7-Methyladenine

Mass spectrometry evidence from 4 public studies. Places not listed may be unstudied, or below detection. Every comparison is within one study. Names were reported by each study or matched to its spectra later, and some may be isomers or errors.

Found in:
feces (Homo sapiens)	1 study
urine (Homo sapiens)	1 study
cecal contents (Mus musculus)	1 study
cecal contents (Mus musculus with Eggerthella lenta)	1 study
large intestine contents (Mus musculus)	1 study
small intestine contents (Mus musculus)	1 study
feces (microbial community with Homo sapiens)	1 study

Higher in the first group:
feces of infants and young children | age 24 months vs birth | 6.4× (n=40)

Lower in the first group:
feces of infants and young children | age 2 months vs birth | 3.9× (n=40)
feces of infants and young children | age 6 months vs birth | 5.1× (n=40)